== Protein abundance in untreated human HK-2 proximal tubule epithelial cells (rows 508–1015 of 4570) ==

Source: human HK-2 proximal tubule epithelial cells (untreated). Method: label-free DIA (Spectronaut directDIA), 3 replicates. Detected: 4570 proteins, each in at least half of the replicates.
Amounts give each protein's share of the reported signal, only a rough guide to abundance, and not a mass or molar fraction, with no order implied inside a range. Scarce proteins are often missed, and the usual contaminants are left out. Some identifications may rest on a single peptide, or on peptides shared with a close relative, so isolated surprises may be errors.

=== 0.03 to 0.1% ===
ACTL6A; ADH5; ADRM1; AKR1B10; ARL3; BAG6; CBR1; CSNK2A1; EHD1; EIF4A2; FBL; FUBP3; G3BP2; HSPA4L; IARS1; MACROH2A2; MUCL1; NSFL1C; PFN2; PITPNB; PRPS1.
PURB; RHOA; SNRNP70; SUPT16H; TRAPPC9; UPF1; YAP1.

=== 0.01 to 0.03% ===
AACS; AAK1; ACACB; ACADM; ACIN1; ACOT2; ACOT4; ACTR1B; ACTR2; ADH1B/ADH1C/ADH1A; ADNP; AFG3L2; AHSA1.
AIFM1; AKR1B1; ALDH9A1; ANP32E; ANXA4; ANXA5; ANXA6; AP1B1; AP2A1; AP2B1; AP2M1; APEX1; API5.
APOD; ARCN1; ARF1; ARG1; ARHGDIA; ARMC1; ARPC1B; ARPC3; ATP1B1; ATP2A2; ATP5F1C; ATP5F1E; ATP5PF.
ATP6V1B2; ATP6V1G1; ATXN2L; AZGP1; BANF1; BTF3L4; BUB3; BZW1; CACHD1; CACYBP; CAD; CALU; CAMK2G.
CANX; CAP1; CASP8; CCAR1; CDC42; CDK2; CDV3; CECR9; CEFIP; CELF1; CFL2; CHCHD2P9/CHCHD2; CHD3.
CKAP4; CLCN5; CLIC4; CLPP; CLTA; CLTB; CMPK1; CNBP; CNN2; CNPY2; COLGALT1; COPB2; COPG1.
COPS3; COPS4; COPZ1; CORO1C; COTL1; COX6A1; COX6B1; COX7B; CPSF7; CRKL; CSDE1; CSNK2B; CSRP1.
CSTF2; CSTF2T; CTBP1; CTNNBL1; CTSD; CTSZ; CTTN; CXADR; CYFIP1; DARS1; DAZAP1; DBNL; DCTN4.
DDB1; DDX1; DDX19A; DDX21; DECR1; DEFA1/DEFA3; DEK; DHFR2; DLAT; DNAJA1; DNAJA2; DNPH1; DPY30.
DSP; DUSP3; DUT; DYNC1I1; DYNC1I2; ECHS1; EIF2A; EIF2S3; EIF3D; EIF3E; EIF3K; EIF4E; EIF4G2.
EIF5; EIF6; EPPK1; EPRS1; ERP44; ETHE1; EXOC2; FAM133B/FAM133A; FAM13A; FARSB; FASN; FDPS; FEN1.
FH; FKBP1A; FKBP2; FKBP3; FKBP9; FLII; FLNB; FMC1; FMO4; FRG1; FUS; FXR1; G6PD.
GALK1; GALK2; GANAB; GATAD2B; GET3; GLG1; GLO1; GLS; GNAS; GNB1; GNB2; GNL1; GNS.
GOLGA2; GSK3B; GSN; GSPT1; GSTM5; H2AX; H2BC18/H2BC9; HADHA; HADHB; HCFC1; HDGF; HDLBP; HEXA.
HIBADH; HK1; HLA-C; HMGA1; HMGB2; HNRNPDL; HNRNPH2; HNRNPR; HSD17B10; HSD17B4; HSP90AA4P; HSP90AB2P; HSPA1A/HSPA1B.
IDH3B; IDH3G; IGF2BP3; ILF3; ILK; IMPA1; IMPDH2; IPO9; IQGAP1; ISYNA1; ITGA3; ITGB1; JCHAIN.
KIF5B; KPNA4; KPNA6; LAMTOR1; LARP7; LARS1; LDHAL6B; LETM1; LGALS7; LIMA1; LIN7C; LRPAP1; LRPPRC.
LRRC47; LRRC59; LSM12; LSM5; LSM7; LSM8; MACROH2A1; MAGOH; MAPRE1; MCM7; METAP1; MFAP1; MIPEP.
MIX23; MRPL11; MRPL12; MRPS28; MSH6; MT1F; MT2A/MT1E/MT1G/…; MTA2; MTHFD1; MYDGF; NAA10; NAP1L1; NARS1.
NCOA5; NDUFA8; NDUFS3; NDUFS8; NFKB2; NIPSNAP1; NIPSNAP2; NLN; NNT; NOP2; NOP58; NSUN2; NUCB1.
NUDC; NUP155; NUP93; OAT; OLA1; OPA1; PABPC4; PAFAH1B2; PAFAH1B3; PAK3; PALLD; PAPSS1; PC.
PCBD1; PCM1; PCMT1; PCYT1A; PDAP1; PDCD5; PDIA4; PDLIM7; PEBP1; PFDN1; PFDN2; PFDN6; PFKM.
PGD; PIN1; PITPNA; PLAA; PLCB3; PLEC; PLIN3; PLOD3; PLPBP; PLS3; PMM2; PMPCB; POLR1C.
POLR2C; POLR2E; POR; POTEI; PPIH; PPIL1; PPM1A; PPM1G; PPP1CA; PPP1CB; PPP1R12A; PPP1R7; PPP2CA.
PPP2R5D; PPP4R2; PQBP1; PRDX3; PRDX4; PREP; PRKACA; PRKCSH; PROC; PRPF19; PRPF8; PRRC2A; PSAP.
PSIP1; PSMA4; PSMB1; PSMB2; PSMB7; PSMC5; PSMC6; PSMD1; PSMD12; PSMD14; PSMD3; PSMD4; PSMD6.
PSMD7; PSME2; PSME3; PSPC1; PSPH; PTCD2; PTGR2; PURA; PYCR2; PYGB; QDPR; QKI; RAB1A.
RAB1B; RAD21; RANBP3; RANGAP1; RAP1A; RBBP7; RBMX; RBX1; RFC2; RPA1; RPL22L1; RPL37A; RPL38.
RPL39/RPL39P5; RPL9; RPN1; RPRD1B; RPS15; RPS26; RPS6KA1; S100A9; SAE1; SAMHD1; SAP18; SART3; SCAMP3.
SCP2; SDHB; SEC22B; SEC23IP; SEC31A; SEPTIN7; SERBP1; SF1; SF3A1; SF3A3; SF3B2; SF3B3; SF3B5.
SFN; SGTA; SH3GLB1; SHMT1; SHTN1; SMARCA5; SMARCC1; SMC1A; SMCO2; SNRNP200; SNRPD1; SNRPE; SNRPG.
SNTA1; SNTB2; SNX27; SNX4; SNX6; SNX9; SPTAN1; SRI; SRM; SRRM2; SRRT; SRSF10; SRSF9.
SSRP1; STAT1; STOML2; STRAP; STRN; STUB1; SUB1; TALDO1; TARS1; TCEA1; TECR; TFRC; TIA1.
TIMM8A; TIMM9; TMEM258; TMOD3; TNPO1; TOMM6; TPD52L2; TPM1; TPM2; TPP2; TRA2B; TSNAX; TSPAN3.
TUBB2B; TUBB3; TUBB4A; TXN2; TXNDC12; TXNRD1; U2AF1; U2AF2; UAP1L1; UBA2; UBAP2; UBAP2L; UBE2F.
UBE2Z; UBQLN1; UBQLN2; UCHL1; UFD1; UGGT1; UMPS; UNC119; UNC119B; UQCRB; USP14; VARS1; VASP.
VAT1; VBP1; VDAC3; VPS26A; VPS35; VTA1; WARS1; WDR77; WDR82; XPO1; XRN2; ZCCHC8.